# Malic enzyme (ME3) in Sus scrofa

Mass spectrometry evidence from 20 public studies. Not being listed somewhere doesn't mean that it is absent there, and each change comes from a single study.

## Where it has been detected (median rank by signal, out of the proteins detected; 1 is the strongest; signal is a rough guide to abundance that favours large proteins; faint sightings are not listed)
  caudate nucleus  #260 of 5100 (1 study)
  left ventricle  #390 of 5000 (1 study)
  cerebral cortex  #400 of 4600 (1 study)
  right atrium  #500 of 5200 (1 study)
  right ventricle  #500 of 5000 (1 study)
  left atrium  #520 of 5200 (1 study)
  heart  #520 of 2400 (1 study)
  heart  #410 of 1400 (1 study)
  heart left ventricle  #580 of 2400 (2 studies, 540 to 610)
  peripheral blood mononuclear cells  #770 of 2800 (1 study)
  granulosa cells  #1100 of 3700 (2 studies, 700 to 1500)
  endometrium  #1500 of 5100 (1 study)
  anterior pituitary cells  #1900 of 6400 (1 study)
  vocal fold  #1000 of 1600 (1 study)
  fermented sausage (Sus scrofa with Lactococcus lactis)  #1200 of 1900 (1 study)
  pancreas  #2200 of 6500 (2 studies, 2100 to 2300)
  lung  #2000 of 4600 (1 study)
  kidney  #1700 of 3300 (1 study)
  lung  #2400 of 6100 (1 study)
  skeletal muscle  #1900 of 3000 (1 study)
  longissimus dorsi muscle  #2600 of 5100 (1 study)

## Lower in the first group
  6 months vs 0 months old, small-body Lijiang pigs, in longissimus dorsi muscle of small-body Lijiang pigs: 2.1× (n=3)